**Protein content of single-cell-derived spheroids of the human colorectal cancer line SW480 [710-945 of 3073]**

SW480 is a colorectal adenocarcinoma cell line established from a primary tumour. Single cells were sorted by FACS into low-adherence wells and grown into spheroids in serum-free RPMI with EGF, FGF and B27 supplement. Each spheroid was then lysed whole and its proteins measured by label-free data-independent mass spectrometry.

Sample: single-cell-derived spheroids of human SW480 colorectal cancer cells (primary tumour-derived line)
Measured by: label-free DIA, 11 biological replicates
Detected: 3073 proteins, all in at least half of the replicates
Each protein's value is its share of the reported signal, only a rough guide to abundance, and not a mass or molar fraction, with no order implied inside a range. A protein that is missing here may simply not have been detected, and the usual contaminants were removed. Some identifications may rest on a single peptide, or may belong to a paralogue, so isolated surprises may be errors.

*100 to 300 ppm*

| gene name | protein id |
| --- | --- |
| AAGAB | Q6PD74 |
| ACADVL | P49748 |
| ACO2 | Q99798 |
| ACTL6A | O96019 |
| ADISSP | Q9GZN8 |
| ADK | P55263 |
| AIMP1 | Q12904 |
| AKR1A1 | P14550 |
| ALDH18A1 | P54886 |
| ALG1 | Q9BT22 |
| ANP32B | Q92688 |
| AP2B1 | P63010 |
| ARHGAP1 | Q07960 |
| ARPC3 | O15145 |
| ATAD3A | Q9NVI7 |
| ATOX1 | O00244 |
| ATP2A2 | P16615 |
| ATP5MG | O75964 |
| ATP6V1A | P38606 |
| BAIAP2 | Q9UQB8 |
| BCLAF1 | Q9NYF8 |
| BOLA2 | Q9H3K6 |
| BZW1 | Q7L1Q6 |
| BZW2 | Q9Y6E2 |
| C11orf54 | Q9H0W9 |
| CALU | O43852 |
| CAND1 | Q86VP6 |
| CAPNS1 | P04632 |
| CARHSP1 | Q9Y2V2 |
| CBX5 | P45973 |
| CDK6 | Q00534 |
| CDV3 | Q9UKY7 |
| COPB1 | P53618 |
| COPG1 | Q9Y678 |
| COPS4 | Q9BT78 |
| CORO1C | Q9ULV4 |
| CPS1 | P31327 |
| CPSF7 | Q8N684 |
| CPT1A | P50416 |
| CREG1 | O75629 |
| CSDE1 | O75534 |
| CSK | P41240 |
| CSTB | P04080 |
| CSTF2 | P33240 |
| CTSC | P53634 |
| CTTN | Q14247 |
| DBN1 | Q16643 |
| DCTPP1 | Q9H773 |
| DDOST | P39656 |
| DDX20 | Q9UHI6 |
| DHCR7 | Q9UBM7 |
| DLAT | P10515 |
| DLST | P36957 |
| DNAJA1 | P31689 |
| DNAJA2 | O60884 |
| DNAJC9 | Q8WXX5 |
| DPEP1 | P16444 |
| DR1 | Q01658 |
| DSTN | P60981 |
| DTYMK | P23919 |
| DUT | P33316 |
| DYNC1I2 | Q13409 |
| DYNLL1 | P63167 |
| DYNLRB1 | Q9NP97 |
| ECI1 | P42126 |
| EDF1 | O60869 |
| EEF1E1 | O43324 |
| EIF2S2 | P20042 |
| EIF3B | P55884 |
| EIF3F | O00303 |
| EIF3I | Q13347 |
| EIF3L | Q9Y262 |
| EMC2 | Q15006 |
| EMD | P50402 |
| EPCAM | P16422 |
| EPRS1 | P07814 |
| ESYT1 | Q9BSJ8 |
| ETF1 | P62495 |
| FARSA | Q9Y285 |
| FAU | P62861 |
| FBL | P22087 |
| FKBP10 | Q96AY3 |
| GAA | P10253 |
| GARS1 | P41250 |
| GART | P22102 |
| GFPT1 | Q06210 |
| GLRX5 | Q86SX6 |
| GLUL | P15104 |
| GORASP2 | Q9H8Y8 |
| GTF2I | P78347 |
| HADHA | P40939 |
| HARS1 | P12081 |
| HDLBP | Q00341 |
| HM13 | Q8TCT9 |
| HMGB3 | O15347 |
| HMGCS1 | Q01581 |
| HSD17B12 | Q53GQ0 |
| HSD17B4 | P51659 |
| IARS2 | Q9NSE4 |
| IDE | P14735 |
| IDH3A | P50213 |
| IGBP1 | P78318 |
| IPO9 | Q96P70 |
| IQGAP1 | P46940 |
| ITPA | Q9BY32 |
| JPT2 | Q9H910 |
| KIF1B | O60333 |
| LAMP2 | P13473 |
| LARP1 | Q6PKG0 |
| LARS1 | Q9P2J5 |
| LRBA | P50851 |
| LSM6 | P62312 |
| LSM8 | O95777 |
| MAPK1 | P28482 |
| MCCC2 | Q9HCC0 |
| MCM3 | P25205 |
| MRPL4 | Q9BYD3 |
| MRPL54 | Q6P161 |
| MSI2 | Q96DH6 |
| MTAP | Q13126 |
| MTHFD2 | P13995 |
| NDUFS1 | P28331 |
| NUDT21 | O43809 |
| NUP155 | O75694 |
| NUP62 | P37198 |
| NUP93 | Q8N1F7 |
| ODF2 | Q5BJF6 |
| PABPN1 | Q86U42 |
| PCYT2 | Q99447 |
| PDCD11 | Q14690 |
| PDCD6IP | Q8WUM4 |
| PDHB | P11177 |
| PFAS | O15067 |
| PFDN2 | Q9UHV9 |
| PFDN4 | Q9NQP4 |
| PFDN6 | O15212 |
| PFKP | Q01813 |
| PIN4 | Q9Y237 |
| PLP2 | Q04941 |
| PNP | P00491 |
| POF1B | Q8WVV4 |
| POLD1 | P28340 |
| PPIL1 | Q9Y3C6 |
| PPL | O60437 |
| PPP1CC | P36873 |
| PREP | P48147 |
| PRPF19 | Q9UMS4 |
| PRPF8 | Q6P2Q9 |
| PRPS2 | P11908 |
| PSIP1 | O75475 |
| PSMB4 | P28070 |
| PSMC1 | P62191 |
| PSMC2 | P35998 |
| PSMC5 | P62195 |
| PSMD1 | Q99460 |
| PSMD12 | O00232 |
| PSMD3 | O43242 |
| PSMD4 | P55036 |
| PSMD7 | P51665 |
| PSMD8 | P48556 |
| PSME2 | Q9UL46 |
| PTBP2 | Q9UKA9 |
| PUF60 | Q9UHX1 |
| PYCR1 | P32322 |
| QDPR | P09417 |
| RAB5C | P51148 |
| RAC1 | P63000 |
| RAD23B | P54727 |
| RALY | Q9UKM9 |
| RANBP6 | O60518 |
| RAP1B | P61224 |
| RARS1 | P54136 |
| RBM14 | Q96PK6 |
| RBM3 | P98179 |
| RBM39 | Q14498 |
| RCN1 | Q15293 |
| RCN2 | Q14257 |
| RPL13 | P26373 |
| RPL23A | P62750 |
| RPL28 | P46779 |
| RPL5 | P46777 |
| RPS24 | P62847 |
| RRBP1 | Q9P2E9 |
| RTCB | Q9Y3I0 |
| SAE1 | Q9UBE0 |
| SARS1 | P49591 |
| SEPTIN2 | Q15019 |
| SERBP1 | Q8NC51 |
| SERPINB6 | P35237 |
| SERPINI1 | Q99574 |
| SF3B4 | Q15427 |
| SGTA | O43765 |
| SH3BGRL3 | Q9H299 |
| SIPA1 | Q96FS4 |
| SLC12A2 | P55011 |
| SLC25A3 | Q00325 |
| SLC25A6 | P12236 |
| SLC7A5 | Q01650 |
| SMC1A | Q14683 |
| SNRNP200 | O75643 |
| SNRPA1 | P09661 |
| SORD | Q00796 |
| SPCS3 | P61009 |
| SPR | P35270 |
| SPTBN1 | Q01082 |
| SRRT | Q9BXP5 |
| SRSF4 | Q08170 |
| SSR1 | P43307 |
| SSR4 | P51571 |
| SSRP1 | Q08945 |
| STK24 | Q9Y6E0 |
| SUMO1 | P63165 |
| SUPT16H | Q9Y5B9 |
| TIPRL | O75663 |
| TKFC | Q3LXA3 |
| TMA7 | Q9Y2S6 |
| TNPO1 | Q92973 |
| TOP1 | P11387 |
| TP53BP1 | Q12888 |
| TPM1 | P09493 |
| TPT1 | P13693 |
| TRMT112 | Q9UI30 |
| TST | Q16762 |
| TTLL12 | Q14166 |
| TUBB2A | Q13885 |
| TXNDC5 | Q8NBS9 |
| TXNL1 | O43396 |
| UBA6 | A0AVT1 |
| UBE2M | P61081 |
| UBE2V2 | Q15819 |
| UCHL3 | P15374 |
| UQCRB | P14927 |
| VPS35 | Q96QK1 |
| VPS4A | Q9UN37 |
| XRN2 | Q9H0D6 |
| ZNF207 | O43670 |